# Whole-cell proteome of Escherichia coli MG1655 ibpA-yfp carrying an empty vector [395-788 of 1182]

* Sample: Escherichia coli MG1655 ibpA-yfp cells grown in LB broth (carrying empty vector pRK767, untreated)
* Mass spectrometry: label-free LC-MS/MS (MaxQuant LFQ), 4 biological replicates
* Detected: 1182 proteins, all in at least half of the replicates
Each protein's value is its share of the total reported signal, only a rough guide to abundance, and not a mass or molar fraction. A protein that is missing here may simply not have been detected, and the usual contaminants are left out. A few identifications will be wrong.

* gcvH [0.031%]
* dcuA [0.031%]
* gshA [0.031%]
* pgl [0.031%]
* hybO [0.031%]
* nrdB [0.031%]
* efp [0.031%]
* ffh [0.03%]
* surA [0.03%]
* eda [0.03%]
* sdhD [0.03%]
* fabH [0.029%]
* glf [0.029%]
* apt [0.029%]
* topA [0.029%]
* trpS [0.029%]
* manZ [0.029%]
* metK [0.029%]
* prfC [0.028%]
* rfbB [0.028%]
* hybA [0.028%]
* mlaD [0.028%]
* ydiJ [0.028%]
* fadL [0.028%]
* glpA [0.028%]
* nirB [0.027%]
* ydfZ [0.027%]
* acuI [0.027%]
* ydfG [0.027%]
* mglA [0.027%]
* serC [0.027%]
* uxuA [0.027%]
* fklB [0.027%]
* dxs [0.027%]
* can [0.027%]
* hslV [0.027%]
* lpoA [0.027%]
* fhuA [0.026%]
* yfbU [0.026%]
* yeaG [0.026%]
* pepE [0.026%]
* rraA [0.026%]
* ldhA [0.026%]
* rpiA [0.026%]
* yniA [0.026%]
* dld [0.026%]
* yaeH [0.026%]
* lacI [0.026%]
* dcrB [0.026%]
* oppF [0.026%]
* infA [0.026%]
* oppD [0.025%]
* miaB [0.025%]
* acnA [0.025%]
* atpC [0.025%]
* cpdB [0.025%]
* nuoI [0.025%]
* hemX [0.025%]
* asnA [0.025%]
* ucpA [0.025%]
* rhlB [0.025%]
* argS [0.025%]
* mlaC [0.025%]
* sdaB [0.025%]
* ynjE [0.024%]
* glk [0.024%]
* seqA [0.024%]
* gabT [0.024%]
* btsT [0.024%]
* fldA [0.024%]
* damX [0.024%]
* nuoA [0.024%]
* rcsF [0.024%]
* ynfE [0.023%]
* bcp [0.023%]
* atpE [0.023%, found in 2 of 4]
* malM [0.023%]
* ddlA [0.023%]
* uvrA [0.023%]
* maeA [0.023%]
* pepP [0.023%]
* yfcZ [0.022%]
* ycgR [0.022%]
* ftsA [0.022%]
* ndh [0.022%]
* hsdM [0.022%]
* elaB [0.022%]
* engB [0.022%]
* secF [0.022%]
* gpr [0.022%]
* artI [0.021%]
* raiA [0.021%]
* yajG [0.021%]
* hchA [0.021%]
* tktB [0.021%]
* suhB [0.021%]
* glgA [0.021%]
* mrp [0.021%]
* nrfA [0.021%]
* ydjA [0.021%]
* cysS [0.021%]
* minE [0.021%]
* hscA [0.02%]
* hflX [0.02%]
* pssA [0.02%]
* fur [0.02%]
* pmbA [0.02%]
* greA [0.02%]
* ybhC [0.02%]
* rsmH [0.02%]
* grxD [0.02%]
* ftsY [0.019%]
* pntB [0.019%]
* zntA [0.019%]
* mtlD [0.019%]
* ihfA [0.019%]
* srmB [0.019%]
* panC [0.019%]
* rbfA [0.019%]
* glpT [0.019%]
* garR [0.019%]
* tcyJ [0.019%]
* pitA [0.019%]
* yciI [0.019%]
* fliM [0.018%]
* ubiK [0.018%]
* crl [0.018%]
* bfr [0.018%]
* proV [0.018%]
* yhbS [0.018%]
* yiaF [0.018%]
* ssb [0.018%]
* hemB [0.018%]
* proA [0.018%]
* trmJ [0.018%]
* proQ [0.018%]
* glgC [0.018%]
* tap [0.018%]
* nfuA [0.018%]
* wbbI [0.018%]
* galM [0.018%]
* gmhA [0.017%]
* glpC [0.017%]
* ynfG [0.017%]
* maoP [0.017%]
* tdh [0.017%]
* bamB [0.017%]
* hdhA [0.017%]
* glnQ [0.017%]
* gnsB [0.017%]
* lipA [0.017%]
* asd [0.017%]
* gabD [0.017%]
* hemY [0.017%]
* fadE [0.017%]
* fruA [0.017%]
* putP [0.016%]
* metH [0.016%]
* dnaN [0.016%]
* ppk [0.016%]
* lptB [0.016%]
* modA [0.016%]
* exuT [0.016%]
* rob [0.016%]
* rbsK [0.016%]
* srlE [0.016%]
* yqhD [0.016%]
* ydbK [0.015%]
* galF [0.015%]
* narL [0.015%]
* xthA [0.015%]
* prc [0.015%]
* tdcB [0.015%]
* pdxB [0.015%]
* dkgA [0.015%]
* msbA [0.015%]
* parC [0.015%]
* uxuB [0.015%]
* flgH [0.015%]
* ybiT [0.015%]
* psd [0.015%]
* ybeD [0.015%]
* ygiN [0.015%]
* preT [0.015%]
* osmC [0.015%]
* glpB [0.015%]
* phoP [0.015%]
* thrC [0.015%]
* yeiP [0.014%]
* kdgK [0.014%]
* deoC [0.014%]
* slp [0.014%]
* mlaA [0.014%]
* hslO [0.014%]
* hypB [0.014%]
* motA [0.014%]
* yiaD [0.014%]
* nuoE [0.014%]
* cspD [0.014%]
* yfhM [0.014%]
* yggX [0.014%]
* sdaA [0.014%]
* nadE [0.014%]
* mtnN [0.014%]
* stpA [0.014%]
* mnmA [0.014%]
* arcB [0.014%]
* talA [0.014%]
* yicC [0.014%]
* poxB [0.013%]
* yadG [0.013%]
* nagD [0.013%]
* fliG [0.013%]
* yebC [0.013%]
* hrpA [0.013%]
* pflA [0.013%]
* htpX [0.013%]
* tolQ [0.013%]
* map [0.013%]
* aroG [0.013%]
* yceD [0.013%]
* potD [0.013%]
* folE [0.013%]
* mpl [0.013%]
* cpoB [0.013%]
* def [0.012%]
* sdhC [0.012%]
* cra [0.012%]
* tdcC [0.012%]
* eco [0.012%]
* sseA [0.012%]
* potA [0.012%]
* hpt [0.012%]
* LHR8_WP_001022486.1 [0.012%]
* nfsA [0.012%]
* ybgI [0.012%]
* frsA [0.012%]
* ribC [0.012%]
* rcsB [0.012%]
* aphA [0.012%]
* galE [0.012%]
* gpsA [0.012%]
* ybiB [0.012%]
* cysB [0.012%]
* yciO [0.012%]
* ybaY [0.012%]
* lapA [0.012%]
* frdC [0.011%]
* grxC [0.011%]
* cpxR [0.011%]
* helD [0.011%]
* dadX [0.011%]
* murG [0.011%]
* prmB [0.011%]
* mug [0.011%]
* nagC [0.011%]
* guaC [0.011%]
* grxB [0.011%]
* ccp [0.011%]
* rfbD [0.011%]
* aroB [0.011%]
* gmk [0.011%]
* pdxJ [0.011%]
* fucO [0.011%]
* elbB [0.011%]
* proB [0.011%]
* degQ [0.011%]
* ybiS [0.011%]
* fdoH [0.011%]
* panB [0.01%]
* lpoB [0.01%]
* gntR [0.01%]
* tyrR [0.01%]
* glpX [0.01%]
* ychN [0.01%]
* lptE [0.01%]
* rdgC [0.01%]
* mrcB [0.01%]
* ygiF [0.01%]
* glgP [0.01%]
* tas [0.01%, found in 3 of 4]
* moeA [0.01%]
* murA [0.01%]
* malT [0.01%]
* aroK [0.01%]
* nagA [0.01%]
* yedE [0.01%]
* mscS [0.01%]
* cobB [0.01%]
* iadA [0.01%]
* yhhX [0.01%]
* argG [0.01%]
* cadA [0.0099%]
* yjjI [0.0099%]
* cdd [0.0099%]
* ligA [0.0099%]
* cstA [0.0098%]
* ptsP [0.0098%]
* LHR2_WP_004152117.1 [0.0098%]
* sohB [0.0098%]
* amn [0.0096%]
* coaBC [0.0096%]
* obgE [0.0096%]
* yfiF [0.0096%]
* dnaA [0.0096%]
* wbbK [0.0095%]
* fecA [0.0095%]
* frmA [0.0095%]
* yccJ [0.0094%]
* ivy [0.0094%]
* fre [0.0094%]
* codA [0.0093%]
* yrdA [0.0093%]
* tehB [0.0093%]
* lpxA [0.0093%]
* slyD [0.0093%, found in 3 of 4]
* cheB [0.0092%]
* preA [0.0092%]
* bglX [0.0092%]
* nanK [0.0092%]
* ppnP [0.0092%]
* dksA [0.0091%]
* gpmB [0.0091%]
* nikA [0.0091%]
* serA [0.0089%]
* fadB [0.0089%]
* fliL [0.0089%]
* rbsC [0.0088%]
* metL [0.0088%]
* cydD [0.0087%]
* lolB [0.0087%]
* folC [0.0087%]
* yciT [0.0086%]
* rimO [0.0086%]
* gadB/gadA [0.0085%]
* gstA [0.0085%]
* trhP [0.0085%]
* oppB [0.0085%]
* selA [0.0084%]
* speD [0.0084%, found in 3 of 4]
* yhiI [0.0084%]
* corA [0.0083%]
* ycaO [0.0083%]
* cbpA [0.0083%]
* tatA [0.0083%]
* manA [0.0083%]
* purL [0.0083%]
* gshB [0.0082%]
* rluB [0.0082%]
* yfcE [0.0082%]
* bglA [0.0082%]
* murE [0.0081%]
* garD [0.0081%]
* gpt [0.0081%]
* hemN [0.0081%]
* murC [0.008%]
* purR [0.008%]
* alsB [0.008%]
* secG [0.008%]
* msrA [0.008%]
* ribF [0.008%]
* nagB [0.0079%]
* cheZ [0.0079%]
* yhbY [0.0079%]
* dhaM [0.0079%]
* cysE [0.0079%]
* rpe [0.0078%]
* artP [0.0077%]
* yjiM [0.0077%]
* ycbZ [0.0077%]
* ykgE [0.0077%]
* lepB [0.0077%]
* emrA [0.0076%]
* asnB [0.0076%]
* rlpA [0.0076%]
* rlmI [0.0075%]
* ydhF [0.0075%]
* dut [0.0075%, found in 3 of 4]
* thyA [0.0074%]
* ycbJ [0.0073%]
* yahK [0.0073%]
* rihA [0.0073%]
* ispH [0.0073%, found in 3 of 4]
* ftsN [0.0073%]
* ghrB [0.0073%]
* ydhR [0.0073%]
* nlpD [0.0073%]
* yjiA [0.0072%]
* yhjJ [0.0072%]
* thiI [0.0072%]
* selB [0.0071%]
* ushA [0.0071%]
* aroA [0.0071%]
* yccU [0.007%]